Homo sapiens NUP160 – Nuclear pore complex protein Nup160 (entries 1 to 271 of 815)

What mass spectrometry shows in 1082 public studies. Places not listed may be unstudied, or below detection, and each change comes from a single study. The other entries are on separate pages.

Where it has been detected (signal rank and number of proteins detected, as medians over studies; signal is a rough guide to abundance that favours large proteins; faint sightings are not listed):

  HCT-15 cells	#270 of 5400 (1 study)
  cervical squamous cell carcinoma cells	#300 of 6300 (1 study)
  MDA-MB-231-LM2 cells	#360 of 5600 (1 study)
  D283 Med cells	#520 of 9600 (1 study)
  HBLAK cells	#280 of 2400 (1 study)
  A549 cells (Homo sapiens with Human adenovirus C serotype 5)	#440 of 5600 (1 study)
  VM-Cub-1 cells	#300 of 2400 (1 study)
  cultured breast cell line	#510 of 6900 (1 study)
  KBM-7 cells	#580 of 7500 (1 study)
  JJN-3 cells	#680 of 8400 (1 study)
  OCI-Ly1 cells	#740 of 7900 (1 study)
  RH36 cells	#550 of 4300 (1 study)
  NCI-H1568 cells	#720 of 7200 (1 study)
  HEK293 Flp-In cells	#810 of 8400 (1 study)
  NALM-6 cells	#810 of 8100 (1 study)
  B-ALL cells	#390 of 1800 (1 study)
  LM2 cells	#790 of 7400 (1 study)
  NCI-H929 cells	#860 of 8500 (1 study)
  SW1710 cells	#470 of 2500 (1 study)
  SNU-C5 cells (Homo sapiens with Escherichia coli)	#910 of 9100 (1 study)
  ovarian clear cell carcinoma cells	#750 of 6100 (1 study)
  Huh7 cells (Homo sapiens with Severe acute respiratory syndrome coronavirus 2)	#840 of 7600 (1 study)
  acute myeloid leukemia cells	#630 of 4300 (1 study)
  low-grade serous ovarian cancer cells	#560 of 3400 (1 study)
  cultured cancer cells	#890 of 8300 (1 study)
  TIG-3 cells	#810 of 6700 (1 study)
  293T cells (Homo sapiens with Severe acute respiratory syndrome coronavirus 2)	#860 of 7600 (1 study)
  MEL202 R625G-DEG cells	#890 of 7900 (1 study)
  LM3 cells	#750 of 5300 (1 study)
  iPSC-derived neural cells	#950 of 8300 (1 study)
  SNU-C5 cells	#950 of 8000 (1 study)
  TEX cells	#890 of 6800 (1 study)
  KYSE-270 cells	#980 of 8300 (1 study)
  A549 cells (Homo sapiens with Influenza A virus)	#1000 of 8600 (3 studies, 970 to 2800)
  peripheral blood leukemia cells	#820 of 5600 (3 studies, 790 to 970)
  HCCLM3 cells	#840 of 5800 (1 study)
  Flp-In T-REx 293 cells	#1000 of 8300 (1 study)
  HSMM-C3 cells	#710 of 4100 (1 study)
  iPSC-derived cardiac cells	#920 of 6800 (1 study)
  iPS cells	#700 of 3800 (4 studies, 580 to 2200)
  LS180 cells	#1200 of 11000 (1 study)
  Flp-In 293 cells	#1000 of 7700 (1 study)
  Hep3B2.1-7 cells	#950 of 6600 (1 study)
  SNU-423 cells	#950 of 6600 (1 study)
  GP2d cells	#930 of 6200 (1 study)
  Panc 10.05 cells	#880 of 5500 (1 study)
  UM-UC-3 cells	#760 of 4100 (2 studies, 500 to 1000)
  peripheral blood AML blasts	#880 of 5500 (1 study)
  SF188 cells	#630 of 2800 (1 study)
  1BR3-hTERT cells	#1000 of 7400 (1 study)
  organotypic epidermis	#980 of 6700 (1 study)
  OV231 cells	#1000 of 7200 (1 study)
  iPSC-derived neuronal cells	#1100 of 7600 (1 study)
  CD4+ T cells	#1100 of 7700 (2 studies, 620 to 1500)
  lung microvascular endothelial cells	#840 of 4600 (1 study)
  Ewing sarcoma xenograft tumors (Homo sapiens with Mus musculus)	#930 of 5600 (1 study)
  Burkitt lymphoma tumor	#880 of 4900 (1 study)
  macrophages	#760 of 3600 (2 studies, 110 to 1400)
  N/TERT-1 keratinocytes	#1100 of 6900 (1 study)
  HD-MB03 cells	#850 of 4300 (2 studies, 110 to 1600)
  SU.86.86 cells	#1200 of 7900 (1 study)
  proximal tubular epithelial cells	#1000 of 6400 (1 study)
  induced pluripotent stem cells	#1100 of 7200 (19 studies, middle half 930 to 1400)
  JeKo-1 cells	#1000 of 5500 (1 study)
  A673 cells	#1000 of 5900 (2 studies, 920 to 1200)
  BT-20 cells	#1200 of 8100 (1 study)
  LGG275 astrocytoma cells	#1000 of 5300 (1 study)
  1321N1 cells	#1400 of 11000 (1 study)
  SK-N-BE(2) cells (Homo sapiens with Human alphaherpesvirus 3)	#1000 of 5600 (1 study)
  A549 cells (Homo sapiens with Influenza B virus)	#1000 of 5300 (1 study)
  NCI-H660 cells	#1400 of 9500 (1 study)
  Ewing sarcoma cells	#1200 of 7300 (1 study)
  trophectoderm-like cells	#1300 of 8600 (1 study)
  embryonic stem cells	#1200 of 7100 (6 studies, 530 to 2400)
  lymphoblastoid cells	#870 of 3600 (2 studies, 560 to 1200)
  SCaBER cells	#1100 of 5400 (1 study)
  myospheres	#720 of 2500 (1 study)
  tumor pericytes	#1100 of 5600 (1 study)
  skeletal muscle myotubes	#850 of 3400 (2 studies, 620 to 1100)
  293T cells	#1100 of 5400 (2 studies, 850 to 1300)
  neural stem cells	#1300 of 8400 (2 studies, 1100 to 1600)
  HL-60 cells	#1000 of 4600 (6 studies, 700 to 1900)
  HFFF-TERT fibroblasts (Homo sapiens with human cytomegalovirus)	#1100 of 5800 (1 study)
  CHP-212 cells	#650 of 1900 (1 study)
  MM6 cells	#1200 of 5900 (1 study)
  iPSC-derived endothelial cells	#1200 of 6700 (1 study)
  embryoid bodies	#1300 of 7200 (1 study)
  stem cell-derived cerebral organoids	#1100 of 5600 (1 study)
  RC-K8 cells	#1400 of 7800 (1 study)
  RD cells	#1400 of 7700 (2 studies, 830 to 1900)
  Merkel cell carcinoma xenograft tumor (Homo sapiens with Mus musculus)	#1600 of 11000 (1 study)
  liver sinusoidal endothelial cells	#1300 of 6800 (1 study)
  iPSC-derived dopaminergic neurons	#1500 of 8800 (1 study)
  GAMG cells	#1300 of 7000 (2 studies, 1200 to 1400)
  CD34+ bone marrow cells	#1000 of 4100 (1 study)
  U1 cells (Homo sapiens with Human immunodeficiency virus 1)	#1300 of 6400 (1 study)
  C-28/I2 cells	#980 of 3800 (1 study)
  mesangial cells	#1300 of 6800 (1 study)
  medulloblastoma tumor	#1500 of 8300 (1 study)
  COR-L24 cells	#1500 of 8500 (1 study)
  ML-2 cells	#1200 of 5800 (1 study)
  giant cell tumor of bone cells	#1400 of 7000 (1 study)
  HFFF2 cells (Homo sapiens with Human betaherpesvirus 5)	#1400 of 6800 (1 study)
  PLB-985 cells	#1300 of 5900 (1 study)
  OV81.2 cells	#1400 of 7200 (1 study)
  KM12L4a cells	#1200 of 5600 (1 study)
  HAP1 cells	#1400 of 7000 (12 studies, middle half 920 to 1500)
  T2 cells	#1100 of 4700 (1 study)
  H4 cells	#1200 of 5100 (1 study)
  lymphoma cell lines	#1600 of 9100 (1 study)
  medulloblastoma	#1500 of 7700 (2 studies, 1400 to 1500)
  urothelial tumoroids	#1000 of 3800 (1 study)
  K562 cells	#1300 of 5900 (23 studies, middle half 810 to 1900)
  RS4;11 cells	#1300 of 5800 (1 study)
  pluripotent stem cells	#1300 of 5600 (1 study)
  HEK293T cells (Homo sapiens with Severe acute respiratory syndrome coronavirus 2)	#1200 of 5200 (1 study)
  H292 cells	#690 of 1700 (1 study)
  EOL-1 cells	#1300 of 5900 (1 study)
  Huh7 cells (Homo sapiens with MERS coronavirus)	#1400 of 6900 (1 study)
  cultured adipocytes	#1300 of 6000 (1 study)
  Huh7 cells	#1500 of 7300 (10 studies, middle half 1200 to 1700)
  MKL-1 cells (Homo sapiens with Merkel cell polyomavirus)	#1100 of 3900 (1 study)
  memory T cells	#1300 of 5500 (1 study)
  MIA PaCa-2 cells	#1300 of 6100 (8 studies, middle half 1100 to 1900)
  prostate cancer cells	#1600 of 8400 (2 studies, 990 to 2200)
  glioblastoma stem cells	#940 of 2900 (2 studies, 620 to 1300)
  SK-MEL-2 cells	#1400 of 6600 (1 study)
  KG-1 cells	#1400 of 6000 (1 study)
  renal proximal tubular epithelial cells	#1500 of 7500 (1 study)
  naive T cells	#1300 of 5400 (1 study)
  renal proximal tubular epithelial cells (Homo sapiens with BK polyomavirus)	#1500 of 7500 (1 study)
  CD4+ CAR-T cells	#1300 of 5100 (1 study)
  colon organoids	#1300 of 5400 (2 studies, 990 to 1600)
  NIH:OVCAR-3 cells	#1200 of 4900 (1 study)
  SCC13 cells	#1200 of 4400 (1 study)
  SW480 cells	#1500 of 6700 (8 studies, middle half 1300 to 1900)
  MDA-MB-435 cells	#800 of 2000 (1 study)
  pancreatic cancer cells	#1400 of 6300 (3 studies, 950 to 1500)
  DKFZ-BT66 cells	#1400 of 5700 (1 study)
  ME-1 cells	#1400 of 5800 (1 study)
  MCF7 and T47D cells	#1500 of 7400 (1 study)
  SKM-1 cells	#1400 of 6000 (1 study)
  iPSC-derived neurons	#1500 of 6800 (6 studies, 1100 to 2200)
  fibroblasts (Homo sapiens with human cytomegalovirus)	#1500 of 6600 (1 study)
  HEK293T cells	#1400 of 5600 (39 studies, middle half 1100 to 1700)
  lentoid bodies	#1700 of 8700 (1 study)
  DKFZ-BT40 cells	#1400 of 5600 (1 study)
  HCT116 cells	#1300 of 5400 (31 studies, middle half 1000 to 1700)
  H1299 cells	#1600 of 7300 (3 studies, 660 to 1900)
  THP-1 cells (Homo sapiens with Semliki Forest virus)	#1300 of 4900 (1 study)
  AML blasts	#1400 of 5800 (2 studies, 1000 to 1800)
  UT-7 cells	#1400 of 5900 (1 study)
  DU145 cells	#1500 of 6200 (2 studies, 1400 to 1500)
  SKOV3-IP1 cells	#1500 of 6300 (1 study)
  Mono-Mac-6 cells	#1400 of 6000 (1 study)
  urothelial cells	#1600 of 7500 (1 study)
  UPMD2 cells	#1000 of 3200 (1 study)
  esophagus	#1400 of 5800 (3 studies, 1300 to 3000)
  LUHMES cells	#1300 of 4700 (2 studies, 1200 to 1300)
  RT-112 cells	#950 of 2600 (2 studies, 650 to 1200)
  BT12 cells	#910 of 2400 (1 study)
  22Rv1 cells	#1400 of 6000 (5 studies, 750 to 2100)
  CD4+CCR6+ T cells	#1300 of 5000 (1 study)
  hESC-derived organoids	#1600 of 7200 (1 study)
  osteosarcoma cells	#1600 of 7100 (1 study)
  bladder cancer cell lines	#1300 of 4900 (1 study)
  PSN1 cells	#1800 of 8900 (1 study)
  SW620 cells	#1500 of 6700 (4 studies, 1200 to 2000)
  peripheral blood leukocytes	#1200 of 4100 (1 study)
  SEM cells	#1700 of 8100 (1 study)
  intestinal epithelial cell monolayers	#1400 of 5500 (1 study)
  CD8+ CAR-T cells	#1500 of 6400 (1 study)
  A549-hACE2 cells (Homo sapiens with Severe acute respiratory syndrome coronavirus 2)	#1600 of 6700 (1 study)
  LNCaP cells	#1500 of 6000 (7 studies, 470 to 2000)
  A549-hACE2 cells	#1600 of 6700 (1 study)
  cancer-associated fibroblasts	#1600 of 6700 (2 studies)
  urothelial cells (Homo sapiens with BK polyomavirus)	#1700 of 7500 (1 study)
  craniopharyngioma	#1200 of 3600 (1 study)
  SK-BR-3 cells	#1300 of 4400 (2 studies, 500 to 2100)
  SD-1 cells	#1500 of 5700 (1 study)
  OCI-AML5 cells	#1500 of 5900 (1 study)
  A2780 cells	#1700 of 7300 (3 studies, 1600 to 1900)
  iPSC-derived podocytes	#1100 of 3400 (1 study)
  LN-229 cells	#1000 of 2900 (1 study)
  SIG-M5 cells	#1500 of 5800 (1 study)
  iPSC-derived cardioids	#1300 of 4600 (1 study)
  pancreatic tumor	#1800 of 8200 (2 studies, 1600 to 2000)
  exocrine pancreas parenchyma	#1500 of 5900 (1 study)
  OVCAR-3 cells	#1800 of 8700 (2 studies, 1200 to 2400)
  chronic lymphocytic leukemia cells	#1200 of 3800 (3 studies, 1200 to 1900)
  A549 cells	#1600 of 6500 (23 studies, middle half 1300 to 2200)
  HepAD38 cells	#1300 of 4400 (1 study)
  gastric cancer cell lines	#1700 of 7500 (1 study)
  K029A cells	#1600 of 6600 (1 study)
  HPAC cells	#1500 of 6100 (1 study)
  SUM159PT cells	#1500 of 5600 (5 studies, 390 to 2100)
  SW1463 cells	#1800 of 8600 (1 study)
  pancreatic stroma	#1500 of 5300 (1 study)
  MCF7-TR cells	#1100 of 3100 (1 study)
  H4 neuroglioma cells	#1200 of 3500 (1 study)
  Calu-3 cells (Homo sapiens with Severe acute respiratory syndrome coronavirus 2)	#1700 of 7400 (4 studies, 1100 to 2600)
  T-ALL cells	#1700 of 7500 (1 study)
  NT2-D1 cells	#1400 of 4800 (1 study)
  WaGa cells (Homo sapiens with Merkel cell polyomavirus)	#1300 of 4200 (1 study)
  IMR-32 cells	#1100 of 3200 (1 study)
  MOLT-4 cells	#1500 of 5600 (2 studies, 1300 to 1700)
  dermal microvascular endothelial cells	#1600 of 6700 (2 studies, 1300 to 2000)
  QBI-293 cells	#1700 of 7000 (1 study)
  SET-2 cells	#1600 of 5900 (1 study)
  RKO cells	#1600 of 5900 (7 studies, 1000 to 3400)
  MCF10A cells	#1700 of 6800 (6 studies, 490 to 2700)
  H9 embryonic stem cells	#1400 of 4600 (1 study)
  IGROV1 cells	#1500 of 5200 (1 study)
  SH-SY5Y cells	#1700 of 7300 (14 studies, middle half 1100 to 2100)
  U937 cells	#1600 of 5800 (5 studies, 930 to 2500)
  U2OS cells	#1400 of 4800 (20 studies, middle half 930 to 1800)
  BE(2)-C cells	#1800 of 7400 (1 study)
  HUVEC-CS cells	#1600 of 5900 (1 study)
  LP-1 cells	#1800 of 8100 (1 study)
  A-498 cells	#1500 of 5300 (2 studies, 1300 to 1700)
  Calu-3 cells	#1800 of 7400 (2 studies, 990 to 2600)
  WM239A cells	#1800 of 7200 (1 study)
  brain microvascular endothelial cells	#1400 of 4900 (5 studies, 1400 to 2700)
  MOLM-13 cells	#1400 of 4800 (4 studies, 860 to 2100)
  placental villi (Homo sapiens with Zika virus)	#1200 of 3200 (1 study)
  enteroids	#1700 of 6300 (1 study)
  T24 cells	#1400 of 4400 (4 studies, 510 to 2100)
  MDA-MB-468 cells	#1600 of 5600 (5 studies, 480 to 2100)
  endothelial cells	#1400 of 4300 (1 study)
  T-REx-293 cells	#1800 of 7100 (2 studies, 1400 to 2200)
  Jurkat cells	#1700 of 6500 (14 studies, middle half 1500 to 2200)
  bone marrow stromal stem cells	#1300 of 3700 (1 study)
  MCF-7 cells	#1600 of 5900 (23 studies, middle half 1500 to 2400)
  PL-21 cells	#1600 of 5700 (1 study)
  BT-549 cells	#1800 of 7000 (3 studies, 1300 to 2400)
  HEL92.1.7 cells	#1600 of 5800 (1 study)
  A375 cells	#1700 of 6000 (13 studies, middle half 1400 to 2200)
  HEK293A cells	#1400 of 4400 (1 study)
  naive pluripotent stem cells	#1400 of 4300 (1 study)
  induced neurons	#1800 of 6700 (4 studies, 1200 to 2100)
  Caco-2 cells (Homo sapiens with Severe acute respiratory syndrome coronavirus 2)	#1600 of 5200 (3 studies, 1100 to 1900)
  A549-ACE2 cells (Homo sapiens with Severe acute respiratory syndrome coronavirus 2)	#1600 of 5700 (3 studies, 850 to 2500)
  OMM2.3 cells	#1300 of 3300 (1 study)
  neuroblastoma cells	#1400 of 3800 (1 study)
  TT cells	#2000 of 8100 (1 study)
  Ishikawa cells	#1600 of 5400 (2 studies, 1500 to 1700)
  PC-3 cells	#1700 of 5800 (10 studies, middle half 1000 to 2000)
  MelJuSo cells	#1600 of 5000 (2 studies, 1300 to 1800)
  NB1 cells	#2000 of 8300 (2 studies, 1900 to 2100)
  OPM-2 cells	#2000 of 8100 (1 study)
  KG-1a cells	#1700 of 6000 (1 study)
  A549-ACE2 cells	#1700 of 5700 (3 studies, 830 to 2500)
  LS1034 cells	#2000 of 7900 (1 study)
  MO3.13 cells	#1100 of 2400 (2 studies, 970 to 1200)
  HEK293 cells	#1700 of 6000 (46 studies, middle half 1400 to 2000)
  iPSC-derived myoblasts	#1700 of 5700 (1 study)
  pancreatic stellate cells	#1400 of 4200 (1 study)
  peripheral blood mononuclear cells	#1700 of 6100 (4 studies, 820 to 4200)
  HepG2 cells	#1700 of 6000 (20 studies, middle half 1300 to 2100)
  embryo	#770 of 1200 (1 study)
  SK-OV-3 cells	#1600 of 4900 (2 studies, 1300 to 1900)
  PNT1A cells	#1600 of 5300 (1 study)
  prostate tumor orthograft (Homo sapiens with Mus musculus)	#1200 of 3000 (1 study)
  SUP-T1 cells	#1300 of 3100 (1 study)
  MEG-01 cells	#1900 of 7300 (2 studies, 1900 to 2000)
  OE33 cells	#1500 of 4600 (2 studies, 1200 to 1900)
  pancreas	#1800 of 6200 (3 studies, 1600 to 3100)
  P12-ICHIKAWA cells	#1300 of 3300 (1 study)
  N/TERT keratinocytes	#1600 of 4700 (1 study)
  HFF-1 cells (Homo sapiens with Human betaherpesvirus 5)	#1600 of 5100 (1 study)
  mesenchymal stem cells	#1800 of 6300 (3 studies, 1700 to 3200)